== Danio rerio hsbp1b (Heat shock factor-binding protein 1) ==

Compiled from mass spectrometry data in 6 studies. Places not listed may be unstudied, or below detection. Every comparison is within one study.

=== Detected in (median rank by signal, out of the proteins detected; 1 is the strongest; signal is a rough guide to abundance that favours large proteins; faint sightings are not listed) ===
* endothelial cells — no. 550 of 2000 (1 study)
* sperm — no. 1800 of 4700 (1 study)
* ventricle — no. 2300 of 5000 (1 study)
* liver — no. 2400 of 5200 (1 study)
* larval trunk — no. 2600 of 5700 (1 study)
* atrium — no. 2800 of 5300 (1 study)

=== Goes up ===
* bbs1 knockout vs wild type — whole eyes of adult zebrafish — 3× (n=4)